== Danio rerio ppp1r7, Protein phosphatase 1 regulatory subunit 7 ==

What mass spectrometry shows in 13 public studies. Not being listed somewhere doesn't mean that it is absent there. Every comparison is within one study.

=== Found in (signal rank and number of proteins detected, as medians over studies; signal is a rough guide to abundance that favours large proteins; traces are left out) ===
• retina	#130 of 1300 (1 study)
• brain	#110 of 800 (1 study)
• atrium	#710 of 5300 (1 study)
• sperm	#730 of 4700 (1 study)
• ventricle	#780 of 5000 (1 study)
• larva	#1100 of 6000 (1 study)
• eye	#840 of 2700 (1 study)
• heart	#690 of 1200 (1 study)
• embryo	#1900 of 5700 (2 studies, 1700 to 2100)
• larval trunk	#2200 of 5700 (1 study)
• PAC2 cells	#3100 of 6400 (1 study)
• liver	#3100 of 5200 (1 study)

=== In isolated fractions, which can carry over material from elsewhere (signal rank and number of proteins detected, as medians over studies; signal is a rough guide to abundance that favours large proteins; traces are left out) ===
• lens, cortex	#360 of 1600 (1 study)
• lens, nucleus	#460 of 1500 (1 study)